# Endothelial colony forming cells from children with biallelic MADD mutations compared with heterozygous relatives

MADD activates the Rab3 and Rab27 GTPases that help Weibel-Palade bodies, the von Willebrand factor storage granules of endothelial cells, undergo exocytosis. Loss of both MADD copies causes a multisystem disorder that can include low plasma von Willebrand factor. Here endothelial colony forming cells grown from the blood of affected children are compared with cells from unaffected relatives who carry one mutant copy.

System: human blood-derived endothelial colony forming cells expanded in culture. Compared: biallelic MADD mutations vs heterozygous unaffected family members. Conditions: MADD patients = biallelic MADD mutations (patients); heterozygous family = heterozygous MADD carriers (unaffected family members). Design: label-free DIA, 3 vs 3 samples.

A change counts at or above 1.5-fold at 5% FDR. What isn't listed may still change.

Of 8361 proteins compared, none was higher and 1 lower in “MADD patients” than in “heterozygous family”.

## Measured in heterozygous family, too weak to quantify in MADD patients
Symbol,Replicates detected
MADD,3/3

MADD was detected in the carriers' cells but not in the patients' cells. Carriers of one mutant copy still make the protein, apparently at a somewhat lower level than unrelated healthy donors. Few individuals underlie the comparison, each represented by a separate primary culture.